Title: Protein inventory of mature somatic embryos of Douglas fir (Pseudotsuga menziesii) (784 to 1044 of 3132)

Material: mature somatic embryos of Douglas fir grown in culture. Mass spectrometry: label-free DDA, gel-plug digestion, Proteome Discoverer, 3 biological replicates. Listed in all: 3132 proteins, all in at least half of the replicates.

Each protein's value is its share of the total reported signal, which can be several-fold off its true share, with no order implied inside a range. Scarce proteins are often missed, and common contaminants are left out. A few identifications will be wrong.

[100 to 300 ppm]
gene or accession	protein name
PSME_00000063-RA	Late embryogenesis abundant protein Lea14-A, putative
PSME_00000168-RA	villin-3
PSME_00000547-RA	glycine cleavage system H protein 2, mitochondrial
PSME_00000764-RA	carbamoyl-phosphate synthase large chain, chloroplastic-like
PSME_00000781-RA	DNA gyrase subunit A
PSME_00000862-RA	glutathione S-transferase L3-like isoform X1
PSME_00000864-RA	glutathione S-transferase L3-like isoform X1
PSME_00000876-RA	Hematological and neurological expressed 1-like protein
PSME_00001016-RA	protein argonaute 10
PSME_00001372-RA	heterogeneous nuclear ribonucleoprotein 1-like
PSME_00001475-RA	T-complex protein 1 subunit zeta
PSME_00001649-RA	vesicle-fusing ATPase-like isoform X1
PSME_00002059-RA	cysteine desulfurase 1, mitochondrial
PSME_00002092-RA	heat shock protein 83-like
PSME_00002107-RA	DNA replication licensing factor MCM3
PSME_00002109-RA	ribose-phosphate pyrophosphokinase 4 isoform X1
PSME_00002244-RA	Localized to the inner membrane of the chloroplast
PSME_00002336-RA	L-ascorbate peroxidase 2
PSME_00002374-RA	heat shock 70 kDa protein 17
PSME_00002442-RA	dolichyl-diphosphooligosaccharide--protein glycosyltransferase 48 kDa subunit
PSME_00002639-RA	lactoylglutathione lyase
PSME_00002746-RA	DEAD-box ATP-dependent RNA helicase 38-like
PSME_00003130-RA	stem-specific protein TSJT1-like
PSME_00003150-RA	60S ribosomal protein L4
PSME_00003459-RA	stromal 70 kDa heat shock-related protein, chloroplastic-like
PSME_00003915-RA	ENOYL-ACP REDUCTASE 1 family protein
PSME_00004120-RA	translocon-associated protein, beta subunit precursor, putative
PSME_00004353-RA	ATP-dependent 6-phosphofructokinase 5, chloroplastic-like isoform X1
PSME_00004400-RA	expansin-like A1
PSME_00004437-RA	aminopeptidase M1
PSME_00004775-RA	peptide methionine sulfoxide reductase A1-like
PSME_00004826-RA	histone-lysine N-methyltransferase SUVR2
PSME_00004919-RA	chaperone protein ClpB3, mitochondrial
PSME_00004980-RA	stem-specific protein TSJT1-like
PSME_00005054-RA	17.1 kDa class II heat shock protein
PSME_00005145-RA	ultraviolet-B receptor UVR8
PSME_00005278-RA	Ferritin 4 isoform 1
PSME_00005367-RA	gamma carbonic anhydrase 1, mitochondrial-like
PSME_00005490-RA	ubiquitin carboxyl-terminal hydrolase 6
PSME_00005603-RA	Asparagine synthetase 3 isoform 3
PSME_00005638-RA	aspartic proteinase nepenthesin-1-like
PSME_00005640-RA	glutathione peroxidase, putative
PSME_00005856-RA	60S ribosomal protein L8
PSME_00005921-RA	isoleucyl-tRNA synthetase family protein
PSME_00006402-RA	putative G3BP-like protein isoform X1
PSME_00006788-RA	expansin-A8-like
PSME_00006819-RA	purple acid phosphatase 23
PSME_00007365-RA	Coatomer subunit delta
PSME_00007531-RA	translationally-controlled tumor protein homolog
PSME_00007711-RA	regulator of nonsense transcripts 1 homolog
PSME_00007930-RA	zinc metalloprotease, putative
PSME_00007932-RA	presequence protease 1, chloroplastic/mitochondrial
PSME_00008134-RA	not_annotated
PSME_00008159-RA	dolichyl-diphosphooligosaccharide--protein glycosyltransferase subunit 2, partial
PSME_00008600-RA	glucosidase 2 subunit beta isoform X1
PSME_00008602-RA	elongation factor TuB, chloroplastic
PSME_00009208-RA	serine--tRNA ligase isoform X2
PSME_00009246-RA	probable glucan 1,3-alpha-glucosidase
PSME_00009636-RA	glutathione S-transferase
PSME_00009653-RA	acetyl-CoA carboxylase 1-like
PSME_00009858-RA	amidophosphoribosyltransferase, chloroplastic-like
PSME_00009881-RA	glucose-6-phosphate 1-dehydrogenase, cytoplasmic isoform
PSME_00010101-RA	obg-like ATPase 1-like
PSME_00010125-RA	phenylalanine ammonia-lyase-like
PSME_00010293-RA	apolipoprotein D
PSME_00010347-RA	COP9 signalosome complex subunit 5b-like
PSME_00010362-RA	alpha-glucan water dikinase, chloroplastic
PSME_00010814-RA	DEAD-box ATP-dependent RNA helicase 20
PSME_00011004-RA	cell division protein FtsZ homolog 1, chloroplastic
PSME_00011120-RA	peroxisomal fatty acid beta-oxidation multifunctional protein AIM1-like
PSME_00011204-RA	alcohol dehydrogenase 1-like
PSME_00011419-RA	14-3-3-like protein GF14 iota
PSME_00011436-RA	carbamoyl-phosphate synthase small chain, chloroplastic-like
PSME_00011437-RA	small heat shock protein, chloroplastic
PSME_00012000-RA	dihydroflavonol-4-reductase
PSME_00012043-RA	aldose 1-epimerase family protein
PSME_00012047-RA	dicarboxylate transporter 1, chloroplastic-like
PSME_00012511-RA	NAD-dependent malic enzyme 62 kDa isoform, mitochondrial-like
PSME_00012769-RA	2-alkenal reductase (NADP(+)-dependent)-like
PSME_00012822-RA	not_annotated
PSME_00013004-RA	
PSME_00013095-RA	2-oxoglutarate dehydrogenase, mitochondrial
PSME_00013355-RA	threonine--tRNA ligase, mitochondrial
PSME_00013626-RA	Coatomer subunit delta
PSME_00013746-RA	Vesicle-associated membrane protein 726 isoform 2
PSME_00013812-RA	DNA-directed RNA polymerase V subunit 1-like
PSME_00014107-RA	chaperone protein ClpB3, chloroplastic
PSME_00014443-RA	polyadenylate-binding protein RBP47B' isoform X1
PSME_00014444-RA	polyadenylate-binding protein RBP47B' isoform X2
PSME_00014451-RA	protein argonaute 2-like
PSME_00014555-RA	transcription factor BTF3 homolog 4-like isoform X2
PSME_00014829-RA	isocitrate dehydrogenase
PSME_00015000-RA	villin-3
PSME_00015001-RA	villin-3
PSME_00015088-RA	poly(rC)-binding protein 1 isoform X1
PSME_00015161-RA	protein FAM98B
PSME_00015352-RA	proteasome subunit alpha
PSME_00015539-RA	probable N-acetyl-gamma-glutamyl-phosphate reductase, chloroplastic
PSME_00015864-RA	YTH domain-containing family protein 1 isoform X1
PSME_00015963-RA	guanosine nucleotide diphosphate dissociation inhibitor 2
PSME_00016027-RA	peroxidase 12
PSME_00016217-RA	putative nuclear matrix constituent protein 1-like protein isoform X2
PSME_00016260-RA	chaperone protein ClpB1
PSME_00016421-RA	L-ascorbate oxidase
PSME_00016525-RA	galactokinase
PSME_00016643-RA	8-hydroxygeraniol dehydrogenase-like
PSME_00016703-RA	ran-binding protein 1 homolog b
PSME_00016764-RA	universal stress protein A-like protein
PSME_00016773-RA	transcription initiation factor IIB
PSME_00016793-RA	T-complex protein 1 subunit alpha
PSME_00017046-RA	heat shock 70 kDa protein, mitochondrial
PSME_00017173-RA	probable aldo-keto reductase 1
PSME_00017374-RA	glucan endo-1,3-beta-glucosidase-like
PSME_00017519-RA	importin-5
PSME_00017618-RA	Histone H2A 12
PSME_00017692-RA	vacuolar-sorting receptor 6
PSME_00017755-RA	DAG protein, chloroplastic
PSME_00018060-RA	programmed cell death protein 4-like
PSME_00018109-RA	DEAD-box ATP-dependent RNA helicase 3, chloroplastic
PSME_00018126-RA	la-related protein 6B isoform X2
PSME_00018174-RA	not_annotated
PSME_00018249-RA	glycine dehydrogenase (decarboxylating), mitochondrial
PSME_00018305-RA	probable nucleoredoxin 1
PSME_00018317-RA	protein TOC75-3, chloroplastic
PSME_00018319-RA	peptidyl-prolyl cis-trans isomerase NIMA-interacting 4
PSME_00018393-RA	
PSME_00018524-RA	Chain A family protein
PSME_00018579-RA	40S ribosomal protein S10-like
PSME_00018920-RA	2-oxoglutarate dehydrogenase, mitochondrial-like
PSME_00018977-RA	putative methionine--tRNA ligase
PSME_00019311-RA	nicotinate phosphoribosyltransferase isoform X2
PSME_00019362-RA	ubiquitin carboxyl-terminal hydrolase isozyme L3 isoform X1
PSME_00020125-RA	uricase-2
PSME_00020557-RA	sucrase-related family protein
PSME_00020689-RA	lysosomal beta glucosidase
PSME_00020934-RA	hydroxyacylglutathione hydrolase cytoplasmic
PSME_00020981-RA	fumarate hydratase 1, mitochondrial
PSME_00021228-RA	anthocyanidin reductase
PSME_00021229-RA	anthocyanidin reductase
PSME_00021289-RA	phosphoenolpyruvate carboxylase 4
PSME_00021849-RA	glycine-rich protein DOT1
PSME_00022113-RA	diaminopimelate decarboxylase 1, chloroplastic
PSME_00022344-RA	phenylalanine ammonia-lyase-like
PSME_00022433-RA	ubiquitin carboxyl-terminal hydrolase 14
PSME_00022434-RA	ubiquitin carboxyl-terminal hydrolase 14 isoform X2
PSME_00022726-RA	bifunctional aspartate aminotransferase and glutamate/aspartate-prephenate aminotransferase-like
PSME_00022740-RA	ABC transporter E family member 2 isoform X1
PSME_00022827-RA	omega-amidase,chloroplastic-like isoform X1
PSME_00023140-RA	purple acid phosphatase 23 isoform X2
PSME_00023326-RA	serine carboxypeptidase-like 45
PSME_00023597-RA	U-box domain-containing protein 30
PSME_00023779-RA	probable phospholipid hydroperoxide glutathione peroxidase
PSME_00024381-RA	GEM-like protein 5
PSME_00024470-RA	ubiquitin domain-containing protein DSK2a-like
PSME_00024977-RA	succinate-semialdehyde dehydrogenase, mitochondrial isoform X2
PSME_00025101-RA	S-adenosylmethionine synthase 1
PSME_00025958-RA	sucrose-phosphatase 2-like
PSME_00026005-RA	ATP-dependent 6-phosphofructokinase 3-like
PSME_00026488-RA	Alpha-amylase isozyme 2A
PSME_00027039-RA	hexokinase
PSME_00027296-RA	ATP-dependent Clp protease proteolytic subunit 5, chloroplastic-like isoform X1
PSME_00027399-RA	ketol-acid reductoisomerase, chloroplast precursor, putative
PSME_00028527-RA	lysosomal Pro-X carboxypeptidase isoform X1
PSME_00028543-RA	UPF0160 protein C694.04c
PSME_00028783-RA	U4/U6 small nuclear ribonucleoprotein Prp31
PSME_00028912-RA	serine carboxypeptidase-like 45
PSME_00029135-RA	probable linoleate 9S-lipoxygenase 5-like
PSME_00029229-RA	Calcium-binding EF-hand family protein
PSME_00029234-RA	pyruvate decarboxylase 2
PSME_00029258-RA	grpE protein homolog, mitochondrial-like isoform X2
PSME_00029523-RA	tyrosyl-DNA phosphodiesterase 2-like isoformX1
PSME_00030925-RA	serine hydroxymethyltransferase 3, chloroplastic
PSME_00031044-RA	dnaJ protein homolog 2-like
PSME_00031220-RA	Phosphosulfolactate synthase
PSME_00031527-RA	major allergen Pru ar 1
PSME_00031528-RA	major allergen Pru ar 1
PSME_00031570-RA	MLP-like protein 423
PSME_00031628-RA	60S ribosomal protein L6-like
PSME_00031690-RA	transcription factor BTF3 homolog 4-like isoform X1
PSME_00031945-RA	NAD(P)-binding rossmann-fold protein
PSME_00032248-RA	probable mannitol dehydrogenase
PSME_00032468-RA	ubiquitin conjugating enzyme 8, E2
PSME_00032742-RA	DNA binding protein
PSME_00033089-RA	aldose 1-epimerase-like
PSME_00033213-RA	serine carboxypeptidase-like 45
PSME_00033311-RA	eukaryotic translation initiation factor 3 subunit K
PSME_00033862-RA	cell division cycle protein 48 homolog
PSME_00034449-RA	G2484-1 protein, putative isoform 1
PSME_00034692-RA	DEAD-box ATP-dependent RNA helicase 37-like
PSME_00034768-RA	alanine--tRNA ligase
PSME_00035160-RA	4-coumarate--CoA ligase-like 7
PSME_00035421-RA	60S ribosomal protein L38
PSME_00035895-RA	isocitrate dehydrogenase
PSME_00036239-RA	high mobility group B protein 1-like
PSME_00036308-RA	basic 7S globulin 2 precursor small subunit, putative
PSME_00036706-RA	DEAD-box ATP-dependent RNA helicase 37-like
PSME_00036809-RA	nucleoside diphosphate kinase 2, chloroplastic
PSME_00037349-RA	spartin-like
PSME_00037360-RA	60S ribosomal protein L10a-1-like
PSME_00037362-RA	26S proteasome regulatory subunit 4 homolog A
PSME_00037479-RA	
PSME_00037516-RA	
PSME_00037865-RA	endo-1,3
PSME_00037876-RA	cell wall integrity protein scw1
PSME_00037936-RA	BAG family molecular chaperone regulator 7-like
PSME_00038259-RA	SAM50-like protein SPAC17C9.06
PSME_00038947-RA	chalcone--flavonone isomerase isoform X1
PSME_00038973-RA	arogenate dehydratase/prephenate dehydratase 6, chloroplastic-like
PSME_00039500-RA	inosine-5'-monophosphate dehydrogenase 2
PSME_00039570-RA	
PSME_00039771-RA	eukaryotic translation initiation factor 2 subunit alpha-like
PSME_00040148-RA	pyridoxal biosynthesis protein PDX1.3
PSME_00040287-RA	26S proteasome non-ATPase regulatory subunit 1 homolog A-like
PSME_00040484-RA	nucleolar protein 56-like
PSME_00041121-RA	bifunctional aspartokinase/homoserine dehydrogenase 1, chloroplastic-like
PSME_00041931-RA	heterogeneous nuclear ribonucleoprotein U-like protein 1 isoform X1
PSME_00042228-RA	granule-bound starch synthase 1, chloroplastic/amyloplastic-like isoform X3
PSME_00042409-RA	60S ribosomal protein L7-2
PSME_00043294-RA	20 kDa chaperonin, chloroplastic
PSME_00043539-RA	plastid-lipid-associated protein, chloroplastic-like
PSME_00043776-RA	heme-binding protein 2
PSME_00043924-RA	NAP1-related protein 2-like isoform X2
PSME_00044122-RA	serine-threonine kinase receptor-associated protein-like
PSME_00044581-RA	grpE protein homolog, mitochondrial-like isoform X2
PSME_00044624-RA	glutelin type-A 1-like
PSME_00044729-RA	persulfide dioxygenase ETHE1 homolog, mitochondrial isoform X3
PSME_00044853-RA	1-aminocyclopropane-1-carboxylate oxidase 5
PSME_00045024-RA	probable aldo-keto reductase 4
PSME_00045246-RA	glycogen phosphorylase 1
PSME_00045437-RA	tubulin alpha-3 chain
PSME_00045849-RA	probable aldo-keto reductase 2
PSME_00045857-RA	ornithine carbamoyltransferase, chloroplastic
PSME_00045996-RA	Ketose-bisphosphate aldolase class-II family protein isoform 1
PSME_00046562-RA	5-oxoprolinase
PSME_00046623-RA	12-oxophytodienoate reductase 7
PSME_00047699-RA	probable sarcosine oxidase
PSME_00048254-RA	60S ribosomal protein L32-1
PSME_00048322-RA	histone deacetylase complex subunit SAP18
PSME_00048339-RA	small heat shock protein
PSME_00048801-RA	probable bifunctional methylthioribulose-1-phosphate dehydratase/enolase-phosphatase E1 1 isoform X2
PSME_00049168-RA	UBA and UBX domain-containing protein At4g15410
PSME_00049835-RA	uninformative
PSME_00050044-RA	thioredoxin H4-1
PSME_00050078-RA	small heat shock protein, chloroplastic-like
PSME_00050287-RA	pyruvate dehydrogenase E1 component subunit alpha-3, chloroplastic
PSME_00050333-RA	translocase of chloroplast 34, chloroplastic
PSME_00050400-RA	dnaJ homolog subfamily B member 4
PSME_00050402-RA	2-methylene-furan-3-one reductase
PSME_00051057-RA	albumin-2 protein
PSME_00051101-RA	monothiol glutaredoxin-S17
PSME_00051846-RA	eukaryotic peptide chain release factor subunit 1-3
PSME_00052508-RA	protein PSP2
PSME_00053276-RA	heterogeneous nuclear ribonucleoprotein 1-like
PSME_00053281-RA	activator of 90 kDa heat shock protein ATPase homolog
PSME_00053452-RA	pyruvate kinase, cytosolic isozyme
PSME_00054246-RA	protein fluG isoform X2
PSME_00055308-RA	dynamin-2A-like
PSME_00055596-RA	glycine-rich RNA-binding protein 7-like
PSME_00055648-RA	small heat shock protein, chloroplastic-like
PSME_00055816-RA	
PSME_00056819-RA	ribosomal L1 domain-containing protein 1 isoform X1